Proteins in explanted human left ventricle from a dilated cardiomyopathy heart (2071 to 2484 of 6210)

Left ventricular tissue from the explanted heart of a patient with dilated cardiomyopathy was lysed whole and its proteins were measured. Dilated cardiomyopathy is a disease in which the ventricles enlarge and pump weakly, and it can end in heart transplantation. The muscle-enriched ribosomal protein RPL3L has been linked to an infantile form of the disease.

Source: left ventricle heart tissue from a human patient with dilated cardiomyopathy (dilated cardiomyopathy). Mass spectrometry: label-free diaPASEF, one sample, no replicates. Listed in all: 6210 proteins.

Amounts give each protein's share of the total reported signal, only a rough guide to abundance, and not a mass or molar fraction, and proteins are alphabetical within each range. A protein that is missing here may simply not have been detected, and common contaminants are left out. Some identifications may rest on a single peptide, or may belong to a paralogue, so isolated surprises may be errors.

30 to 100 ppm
- AARS1 [P49588]
- AASDHPPT [Q9NRN7]
- ABCA8 [O94911]
- ABCF2 [Q9UG63]
- ABCF3 [Q9NUQ8]
- ABI1 [Q8IZP0]
- ABR [Q12979]
- ACTL6A [O96019]
- ACY1 [Q03154]
- ADCY5 [O95622]
- ADI1 [Q9BV57]
- ADSL [P30566]
- AFG1L [Q8WV93]
- AGT [P01019]
- ALG9 [Q9H6U8]
- AP1G1 [O43747]
- APOE [P02649]
- APOL2 [Q9BQE5]
- APP [P05067]
- ARMT1 [Q9H993]
- ARPC5 [O15511]
- ARR3 [P36575]
- ARRB1 [P49407]
- ASPH [Q12797]
- ATG3 [Q9NT62]
- ATG4B [Q9Y4P1]
- ATP6V1G1 [O75348]
- ATP6V1H [Q9UI12]
- BCL2L1 [Q07817]
- BCLAF1 [Q9NYF8]
- BPHL [Q86WA6]
- BUB3 [O43684]
- C11orf68 [Q9H3H3]
- C7 [P10643]
- C8B [P07358]
- CAB39 [Q9Y376]
- CACNA2D2 [Q9NY47]
- CARD19 [Q96LW7]
- CASK [O14936]
- CAVIN3 [Q969G5]
- CBX5 [P45973]
- CCAR2 [Q8N163]
- CCDC124 [Q96CT7]
- CCDC47 [Q96A33]
- CD14 [P08571]
- CD2AP [Q9Y5K6]
- CD44 [P16070]
- CD74 [P04233]
- CEBPZOS [A8MTT3]
- CEPT1 [Q9Y6K0]
- CHID1 [Q9BWS9]
- CHTOP [Q9Y3Y2]
- CKAP5 [Q14008]
- CLASP1 [Q7Z460]
- CLASP2/CLASP1 [O75122]
- CLGN [O14967]
- CLPP [Q16740]
- CNN2 [Q99439]
- COPS8 [Q99627]
- COQ10A/COQ10B [Q96MF6]
- COX14 [Q96I36]
- COX6A2 [Q02221]
- CPOX [P36551]
- CPT1A [P50416]
- CSK [P41240]
- CSNK2A2 [P19784]
- CSRP2 [Q16527]
- CTBP2/CTBP1 [P56545]
- CUL4A [Q13619]
- CXADR [P78310]
- CYB5A [P00167]
- CYRIB [Q9NUQ9]
- DAD1 [P61803]
- DCAF8 [Q5TAQ9]
- DCTN6 [O00399]
- DCTPP1 [Q9H773]
- DDX46 [Q7L014]
- DEK [P35659]
- DENR [O43583]
- DHODH [Q02127]
- DHX15 [O43143]
- DMPK [Q09013]
- DNAJA1 [P31689]
- DNAJC30 [Q96LL9]
- DNM1 [Q05193]
- DNPH1 [O43598]
- DOCK1 [Q14185]
- DPM1 [O60762]
- DPP7 [Q9UHL4]
- DSC2 [Q02487]
- DTYMK [P23919]
- DYNLT1 [P63172]
- ECHDC3 [Q96DC8]
- EIF2B2 [P49770]
- EIF2B4 [Q9UI10]
- EIF2S3 [P41091]
- EIF6 [P56537]
- EMC4 [Q5J8M3]
- EMILIN3 [Q9NT22]
- EML1 [O00423]
- EML4 [Q9HC35]
- ENY2 [Q9NPA8]
- EPB41 [P11171]
- EPB41L3 [Q9Y2J2]
- EPM2AIP1 [Q7L775]
- ERAP1 [Q9NZ08]
- ERLIN2 [O94905]
- ESAM [Q96AP7]
- EXOC1 [Q9NV70]
- FAM114A2 [Q9NRY5]
- FARP1 [Q9Y4F1]
- FCGRT [P55899]
- FDPS [P14324]
- FKBP9 [O95302]
- FN3KRP [Q9HA64]
- FRMD5 [Q7Z6J6]
- FUS/TAF15 [P35637]
- FYN/YES1 [P06241]
- GADD45GIP1 [Q8TAE8]
- GALE [Q14376]
- GALM [Q96C23]
- GARS1 [P41250]
- GATD1 [Q8NB37]
- GCAT [O75600]
- GCLC [P48506]
- GLB1 [P16278]
- GMDS [O60547]
- GMPPA [Q96IJ6]
- GNG7 [O60262]
- GOSR2 [O14653]
- GRSF1 [Q12849]
- GSTM4 [Q03013]
- GUK1 [Q16774]
- H6PD [O95479]
- HACD3 [Q9P035]
- HDDC3 [Q8N4P3]
- HDHD3 [Q9BSH5]
- HLA-DRA [P01903]
- HMGB3 [O15347]
- HMGN1 [P05114]
- HSCB [Q8IWL3]
- HSPBP1 [Q9NZL4]
- HSPH1 [Q92598]
- HUWE1 [Q7Z6Z7]
- IDE [P14735]
- IFI16 [Q16666]
- IGF2BP2 [Q9Y6M1]
- IGF2BP3 [O00425]
- IGKV1-39/IGKV1D-39 [P01597]
- IGKV3-20 [P01619]
- IMPACT [Q9P2X3]
- INPP5A [Q14642]
- INPPL1 [O15357]
- ITGB1BP2 [Q9UKP3]
- JMJD7 [P0C870]
- KANK1/KANK2 [Q14678]
- KARS1 [Q15046]
- KIAA1586 [Q9HCI6]
- KIDINS220 [Q9ULH0]
- KMT2D [O14686]
- LCMT1 [Q9UIC8]
- LGALS8 [O00214]
- LIMA1 [Q9UHB6]
- LIMCH1 [Q9UPQ0]
- LMAN2L [Q9H0V9]
- LRRC20 [Q8TCA0]
- LRRC57 [Q8N9N7]
- LSM12 [Q3MHD2]
- LYPLA2 [O95372]
- LYRM7 [Q5U5X0]
- MACROH2A2 [Q9P0M6]
- MAPK14 [Q16539]
- MAPK9 [P45984]
- MAPT [P10636]
- MARCKSL1 [P49006]
- MARS2 [Q96GW9]
- MCC [P23508]
- MCM6 [Q14566]
- ME1 [P48163]
- MECR [Q9BV79]
- MEMO1 [Q9Y316]
- METAP1 [P53582]
- METAP2 [P50579]
- MFAP5 [Q13361]
- MFSD10 [Q14728]
- MMGT1 [Q8N4V1]
- MOB4 [Q9Y3A3]
- MPV17 [P39210]
- MRC1 [P22897]
- MRC2 [Q9UBG0]
- MRE11 [P49959]
- MRPL16 [Q9NX20]
- MRPL17 [Q9NRX2]
- MRPL19 [P49406]
- MRPL24 [Q96A35]
- MRPL27 [Q9P0M9]
- MRPL37 [Q9BZE1]
- MRPL4 [Q9BYD3]
- MRPL43 [Q8N983]
- MRPL48 [Q96GC5]
- MRPL49 [Q13405]
- MRPL9 [Q9BYD2]
- MRPS10 [P82664]
- MRPS2 [Q9Y399]
- MRPS21 [P82921]
- MRPS28 [Q9Y2Q9]
- MRPS35 [P82673]
- MRPS9 [P82933]
- MSI2 [Q96DH6]
- MSRB2 [Q9Y3D2]
- MT-ATP8 [P03928]
- MTAP [Q13126]
- MTFMT [Q96DP5]
- MTM1 [Q13496]
- MTMR12 [Q9C0I1]
- MVP [Q14764]
- MYL1 [P05976]
- MYO1B [O43795]
- NAA25 [Q14CX7]
- NADK2 [Q4G0N4]
- NARS2 [Q96I59]
- NAXD [Q8IW45]
- NCKAP1 [Q9Y2A7]
- NCKIPSD [Q9NZQ3]
- NDUFAF5 [Q5TEU4]
- NDUFC1 [O43677]
- NDUFV3 [P56181]
- NNMT [P40261]
- NPLOC4 [Q8TAT6]
- NPR3 [P17342]
- NPTN [Q9Y639]
- NSUN2 [Q08J23]
- NT5E [P21589]
- NUCB2 [P80303]
- NUP205 [Q92621]
- OSTF1 [Q92882]
- OXSM [Q9NWU1]
- P3H1 [Q32P28]
- PABPN1/BCL2L2 [Q86U42]
- PAIP1 [Q9H074]
- PAM [P19021]
- PANK4 [Q9NVE7]
- PBDC1 [Q9BVG4]
- PCYOX1L [Q8NBM8]
- PDE3A [Q14432]
- PDE6D [O43924]
- PDIA5 [Q14554]
- PDXP [Q96GD0]
- PFDN6 [O15212]
- PGAM5 [Q96HS1]
- PGP [A6NDG6]
- PHGDH [O43175]
- PITPNB [P48739]
- PLAC9 [Q5JTB6]
- PLCL1 [Q15111]
- PLOD1 [Q02809]
- PLOD3 [O60568]
- PNPLA6 [Q8IY17]
- PON3 [Q15166]
- POR [P16435]
- PPIH [O43447]
- PPM1A [P35813]
- PPM1G [O15355]
- PPME1 [Q9Y570]
- PPOX [P50336]
- PPP1R12A [O14974]
- PPP2R5A [Q15172]
- PPP3CB/PPP3CC/PPP3CA [P16298]
- PRKACB [P22694]
- PRKRA [O75569]
- PRNP [P04156]
- PROB1 [E7EW31]
- PROS1 [P07225]
- PRPS1 [P60891]
- PRPSAP2 [O60256]
- PRUNE1 [Q86TP1]
- PSMB2 [P49721]
- PSMD10 [O75832]
- PSMD14 [O00487]
- PSME3 [P61289]
- PSME4 [Q14997]
- PSPC1 [Q8WXF1]
- PTCD3 [Q96EY7]
- PTMS [P20962]
- PTPRM [P28827]
- PTRH2 [Q9Y3E5]
- PTRHD1 [Q6GMV3]
- PXDN [Q92626]
- QKI [Q96PU8]
- RAB24 [Q969Q5]
- RAB9A [P51151]
- RAD21 [O60216]
- RAP2B [P61225]
- RASIP1 [Q5U651]
- RBBP4/RBBP7 [Q09028]
- RBBP7 [Q16576]
- RBM14 [Q96PK6]
- RBM39 [Q14498]
- RBM8A [Q9Y5S9]
- RBP7 [Q96R05]
- RBPMS [Q93062]
- RCC1 [P18754]
- RECK [O95980]
- RECQL [P46063]
- RFTN1 [Q14699]
- RGN [Q15493]
- RHOG [P84095]
- RILP [Q96NA2]
- RPA1 [P27694]
- RPL18A [Q02543]
- RPRD1B [Q9NQG5]
- RRAGB/RRAGA [Q5VZM2]
- RRAGC [Q9HB90]
- RTN2 [O75298]
- S1PR1 [P21453]
- SAFB [Q15424]
- SCRN2 [Q96FV2]
- SCYL2 [Q6P3W7]
- SDC2 [P34741]
- SDHAF2 [Q9NX18]
- SEC61A1 [P61619]
- SEC61B [P60468]
- SELENOF [O60613]
- SEPHS1 [P49903]
- SEPTIN5 [Q99719]
- SERPINA6 [P08185]
- SERPINE2 [P07093]
- SETD7 [Q8WTS6]
- SF1 [Q15637]
- SF3B2 [Q13435]
- SH3BGRL [O75368]
- SKIC2 [Q15477]
- SKIC8 [Q9GZS3]
- SLC25A10 [Q9UBX3]
- SMIM12 [Q96EX1]
- SMIM20 [Q8N5G0]
- SNAP29 [O95721]
- SNRNP200 [O75643]
- SNRPF [P62306]
- SNU13 [P55769]
- SNX12 [Q9UMY4]
- SNX27 [Q96L92]
- SRM [P19623]
- SRPK2/SRPK1/SRPK3 [P78362]
- SRSF9 [Q13242]
- STAM [Q92783]
- STAT3 [P40763]
- STK38L [Q9Y2H1]
- STRBP [Q96SI9]
- STUB1 [Q9UNE7]
- STX7 [O15400]
- STYXL2 [Q5VZP5]
- SUGT1 [Q9Y2Z0]
- SUPT6H [Q7KZ85]
- SURF1 [Q15526]
- SURF4 [O15260]
- SYNE1 [Q8NF91]
- SYNGR1 [O43759]
- TAMM41 [Q96BW9]
- TBC1D17 [Q9HA65]
- TBL1XR1 [Q9BZK7]
- TFAM [Q00059]
- THEM6 [Q8WUY1]
- THOP1 [P52888]
- TKTL2 [Q9H0I9]
- TM7SF2 [O76062]
- TM9SF2 [Q99805]
- TM9SF3 [Q9HD45]
- TMEM120A [Q9BXJ8]
- TMEM167A [Q8TBQ9]
- TMEM186 [Q96B77]
- TMEM205 [Q6UW68]
- TMEM70 [Q9BUB7]
- TMOD3 [Q9NYL9]
- TMTC3 [Q6ZXV5]
- TNIP3 [Q96KP6]
- TNNI1 [P19237]
- TOR1AIP1 [Q5JTV8]
- TPMT [P51580]
- TRIOBP [Q9H2D6]
- TTC19 [Q6DKK2]
- TTLL12 [Q14166]
- TXNDC12 [O95881]
- TXNRD1 [Q16881]
- UAP1L1 [Q3KQV9]
- UBA5 [Q9GZZ9]
- UBAP2L [Q14157]
- UBE2M [P61081]
- UBE3A [Q05086]
- UBE4A [Q14139]
- UBFD1 [O14562]
- UBXN1 [Q04323]
- UFL1 [O94874]
- UQCC2 [Q9BRT2]
- UROD [P06132]
- USP13 [Q92995]
- USP15 [Q9Y4E8]
- VLDLR [P98155]
- VPS13A [Q96RL7]
- VPS13C [Q709C8]
- VPS26A/VPS26B [O75436]
- VPS33A [Q96AX1]
- VPS35L [Q7Z3J2]
- VPS4B/VPS4A [O75351]
- WARS2 [Q9UGM6]
- WFS1 [O76024]
- WIPI1 [Q5MNZ9]
- XPNPEP3 [Q9NQH7]
- XPO4 [Q9C0E2]
- XPO7 [Q9UIA9]
- YES1 [P07947]
- YKT6 [O15498]
- YTHDF3/YTHDF2 [Q7Z739]
- ZNF823 [P16415]